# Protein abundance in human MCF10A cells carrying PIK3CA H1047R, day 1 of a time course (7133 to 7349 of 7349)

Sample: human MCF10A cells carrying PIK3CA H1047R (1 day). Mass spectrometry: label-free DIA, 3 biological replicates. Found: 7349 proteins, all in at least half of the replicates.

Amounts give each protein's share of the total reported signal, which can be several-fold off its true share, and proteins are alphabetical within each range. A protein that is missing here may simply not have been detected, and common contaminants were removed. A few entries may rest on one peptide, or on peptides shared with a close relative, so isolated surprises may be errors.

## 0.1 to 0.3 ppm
ADIPOR1, Adiponectin receptor protein 1
ANKRD11, Ankyrin repeat domain-containing protein 11
ARHGEF37, Rho guanine nucleotide exchange factor 37
ARSD, Arylsulfatase D
BEND3, BEN domain-containing protein 3
BMPR2, Bone morphogenetic protein receptor type-2
BNIP3, BCL2/adenovirus E1B 19 kDa protein-interacting protein 3
BTD, Biotinidase
C11orf54, Ester hydrolase C11orf54
CCDC28A, Coiled-coil domain-containing protein 28A
CCNE1, G1/S-specific cyclin-E1
CD14, Monocyte differentiation antigen CD14
CPEB2/CPEB3, Cytoplasmic polyadenylation element-binding protein 2
CTC1, CST complex subunit CTC1
CYTH1, Cytohesin-1
DHRS2, Dehydrogenase/reductase SDR family member 2, mitochondrial
DNAH10, Dynein axonemal heavy chain 10
DOP1A, Protein DOP1A
EDEM2, ER degradation-enhancing alpha-mannosidase-like protein 2
EEF2KMT, Protein-lysine N-methyltransferase EEF2KMT
ELL2, RNA polymerase II elongation factor ELL2
ETV6, Transcription factor ETV6
EVI5L, EVI5-like protein
FANCA, Fanconi anemia group A protein
FGGY, FGGY carbohydrate kinase domain-containing protein
GATA3, Trans-acting T-cell-specific transcription factor GATA-3
GNAO1, Guanine nucleotide-binding protein G(o) subunit alpha
GPRC5C, G-protein coupled receptor family C group 5 member C
HMBOX1, Homeobox-containing protein 1
HS6ST2, Heparan-sulfate 6-O-sulfotransferase 2
ICOSLG, ICOS ligand
INPP5B, Type II inositol 1,4,5-trisphosphate 5-phosphatase
KAZN, Kazrin
KDM3A, Lysine-specific demethylase 3A
KIF13A, Kinesin-like protein KIF13A
KIF16B, Kinesin-like protein KIF16B
LSM11, U7 snRNA-associated Sm-like protein LSm11
MAFK, Transcription factor MafK
MANBAL, Protein MANBAL
MAP4K3, Mitogen-activated protein kinase kinase kinase kinase 3
MARK4, MAP/microtubule affinity-regulating kinase 4
MED31, Mediator of RNA polymerase II transcription subunit 31
MT-ATP8, ATP synthase F(0) complex subunit 8
NRIP1, Nuclear receptor-interacting protein 1
NUPR1, Nuclear protein 1
PARP2, Poly [ADP-ribose] polymerase 2
PASK, PAS domain-containing serine/threonine-protein kinase
PBX1, Pre-B-cell leukemia transcription factor 1
PCMTD1, Protein-L-isoaspartate O-methyltransferase domain-containing protein 1
PHACTR2, Phosphatase and actin regulator 2
PLEKHG6, Pleckstrin homology domain-containing family G member 6
PLEKHM2, Pleckstrin homology domain-containing family M member 2
POLI, DNA polymerase iota
PRR14, Proline-rich protein 14
PSEN2, Presenilin-2
Q7L0L9, Transmembrane protein LOC653160
RAD9A, Cell cycle checkpoint control protein RAD9A
RGL2, Ral guanine nucleotide dissociation stimulator-like 2
RGS12, Regulator of G-protein signaling 12
RNF121, E3 ubiquitin ligase RNF121
SEPTIN3, Neuronal-specific septin-3
SLC66A2, Solute carrier family 66 member 2
SLIT2, Slit homolog 2 protein
SREK1IP1, Protein SREK1IP1
SUPT7L, STAGA complex 65 subunit gamma
SYT7, Synaptotagmin-7
SYT8, Synaptotagmin-8
TAF3, Transcription initiation factor TFIID subunit 3
TCF3, Transcription factor E2-alpha
TIPIN, TIMELESS-interacting protein
TM4SF1, Transmembrane 4 L6 family member 1
TMEM14DP/TMEM14B, Transmembrane protein 14DP
TMEM164, Transmembrane protein 164
TNIP2, TNFAIP3-interacting protein 2
TRAF4, TNF receptor-associated factor 4
TTC9, Tetratricopeptide repeat protein 9A
UQCC4, Ubiquinol-cytochrome c reductase complex assembly factor 4
USP6NL, USP6 N-terminal-like protein
WWOX, WW domain-containing oxidoreductase
ZFP64, Zinc finger protein 64
ZNF320, Zinc finger protein 320
ZNF385A, Zinc finger protein 385A

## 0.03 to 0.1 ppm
AFG1L, AFG1-like ATPase
ANK1, Ankyrin-1
ARNT2, Aryl hydrocarbon receptor nuclear translocator 2
ATP13A2, Polyamine-transporting ATPase 13A2
ATXN1L, Ataxin-1-like
BRF1, Transcription factor IIIB 90 kDa subunit
BSCL2, Seipin
BTG1, Protein BTG1
CABLES1, CDK5 and ABL1 enzyme substrate 1
CACNA2D1, Voltage-dependent calcium channel subunit alpha-2/delta-1
CARD10, Caspase recruitment domain-containing protein 10
CBLB, E3 ubiquitin-protein ligase CBL-B
CEBPG, CCAAT/enhancer-binding protein gamma
CEP120, Centrosomal protein of 120 kDa
CIR1, Corepressor interacting with RBPJ 1
CRB3, Protein crumbs homolog 3
CRYBG3, Very large A-kinase anchor protein
DCP2, m7GpppN-mRNA hydrolase
DDHD1, Phospholipase DDHD1
DIS3L, DIS3-like exonuclease 1
E4F1, Transcription factor E4F1
EAPP, E2F-associated phosphoprotein
EPC1, Enhancer of polycomb homolog 1
FBXO11, F-box only protein 11
GEN1, Flap endonuclease GEN homolog 1
GLB1L2, Beta-galactosidase-1-like protein 2
GPATCH2, G patch domain-containing protein 2
GPC6, Glypican-6
GPSM1, G-protein-signaling modulator 1
GRK6, G protein-coupled receptor kinase 6
GXYLT2, Glucoside xylosyltransferase 2
HERPUD2, Homocysteine-responsive endoplasmic reticulum-resident ubiquitin-like domain member 2 protein
HFE, Hereditary hemochromatosis protein
ICE2, Little elongation complex subunit 2
KDM5A, Lysine-specific demethylase 5A
KLHDC3, Kelch domain-containing protein 3
LRRC42, Leucine-rich repeat-containing protein 42
LYPD3, Ly6/PLAUR domain-containing protein 3
MFSD9, Major facilitator superfamily domain-containing protein 9
MINDY4, Probable ubiquitin carboxyl-terminal hydrolase MINDY-4
MLXIP, MLX-interacting protein
MPDZ, Multiple PDZ domain protein
MSX2, Homeobox protein MSX-2
MTRF1L, Peptide chain release factor 1-like, mitochondrial
NKAPD1, Uncharacterized protein NKAPD1
NR2C2, Nuclear receptor subfamily 2 group C member 2
PARP16, Protein mono-ADP-ribosyltransferase PARP16
PIAS2, E3 SUMO-protein ligase PIAS2
PNPLA8, Calcium-independent phospholipase A2-gamma
PODXL2, Podocalyxin-like protein 2
POMT1, Protein O-mannosyl-transferase 1
PRR15, Proline-rich protein 15
PSRC1, Proline/serine-rich coiled-coil protein 1
PTK6, Protein-tyrosine kinase 6
PTPN18, Tyrosine-protein phosphatase non-receptor type 18
RAPGEFL1, Rap guanine nucleotide exchange factor-like 1
RSAD1, Radical S-adenosyl methionine domain-containing protein 1, mitochondrial
SAMD12, Sterile alpha motif domain-containing protein 12
SASS6, Spindle assembly abnormal protein 6 homolog
SDHAF1, Succinate dehydrogenase assembly factor 1, mitochondrial
SEC61A2, Protein transport protein Sec61 subunit alpha isoform 2
SELENON, Selenoprotein N
SLC22A4, Solute carrier family 22 member 4
SLC29A2, Equilibrative nucleoside transporter 2
SMPDL3A, Cyclic GMP-AMP phosphodiesterase SMPDL3A
SNAPC5, snRNA-activating protein complex subunit 5
SOX13, Transcription factor SOX-13
SRD5A1, 3-oxo-5-alpha-steroid 4-dehydrogenase 1
STK16, Serine/threonine-protein kinase 16
TAF1/TAF1L, Transcription initiation factor TFIID subunit 1
TFDP2, Transcription factor Dp-2
TMEM94, Transmembrane protein 94
TRIM37, E3 ubiquitin-protein ligase TRIM37
TRNAU1AP, tRNA selenocysteine 1-associated protein 1
TRPV4, Transient receptor potential cation channel subfamily V member 4
TXNRD3, Thioredoxin reductase 3
UBN2, Ubinuclein-2
USP31, Ubiquitin carboxyl-terminal hydrolase 31
VCF1, Protein VCF1
VCPKMT, Protein N-lysine methyltransferase METTL21D
WDR83, WD repeat domain-containing protein 83
WWTR1, WW domain-containing transcription regulator protein 1
YAF2, YY1-associated factor 2
ZDHHC18, Palmitoyltransferase ZDHHC18
ZDHHC9, Palmitoyltransferase ZDHHC9
ZFYVE9, Zinc finger FYVE domain-containing protein 9
ZNF146, Zinc finger protein OZF
ZNF324/ZNF324B, Zinc finger protein 324A
ZNF48, Zinc finger protein 48
ZNF490, Zinc finger protein 490
ZNF618, Zinc finger protein 618
ZNF629, Zinc finger protein 629
ZNF791, Zinc finger protein 791

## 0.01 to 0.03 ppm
ABRAXAS1, BRCA1-A complex subunit Abraxas 1
ADCK5, Uncharacterized aarF domain-containing protein kinase 5
ANKRD44, Serine/threonine-protein phosphatase 6 regulatory ankyrin repeat subunit B
C2CD4C, C2 calcium-dependent domain-containing protein 4C
CDC45, Cell division control protein 45 homolog
CLCN2, Chloride channel protein 2
CNPY4, Protein canopy homolog 4
CYP4X1, Cytochrome P450 4X1
DKK1/DKK2, Dickkopf-related protein 1
FBXO6, F-box only protein 6
GZF1, GDNF-inducible zinc finger protein 1
INO80B, INO80 complex subunit B
LONRF2, LON peptidase N-terminal domain and RING finger protein 2
MARVELD3, MARVEL domain-containing protein 3
MEGF8, Multiple epidermal growth factor-like domains protein 8
MTHFSD, Methenyltetrahydrofolate synthase domain-containing protein
MTMR3, Phosphatidylinositol-3,5-bisphosphate 3-phosphatase MTMR3
NPNT, Nephronectin
P2RX4, P2X purinoceptor 4
PBLD, Phenazine biosynthesis-like domain-containing protein
PKD2, Polycystin-2
RBL1, Retinoblastoma-like protein 1
RNF168, E3 ubiquitin-protein ligase RNF168
SDC2, Syndecan-2
SLC25A16, Solute carrier family 25 member 16
SMIM29, Small integral membrane protein 29
SS18L1, Calcium-responsive transactivator
SYTL1, Synaptotagmin-like protein 1
TADA3, Transcriptional adapter 3
ZNF414, Zinc finger protein 414

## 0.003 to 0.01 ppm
CBX2, Chromobox protein homolog 2
CDR2L, Cerebellar degeneration-related protein 2-like
CENPA, Histone H3-like centromeric protein A
NUDT7, Peroxisomal coenzyme A diphosphatase NUDT7
PCGF5, Polycomb group RING finger protein 5
PPP1R9A, Neurabin-1
PUS7L, Pseudouridylate synthase PUS7L
SLC7A2, Cationic amino acid transporter 2
ZCCHC7, Zinc finger CCHC domain-containing protein 7
ZFX, Zinc finger X-chromosomal protein

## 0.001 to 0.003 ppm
ZNF823, Zinc finger protein 823
ZSCAN21, Zinc finger and SCAN domain-containing protein 21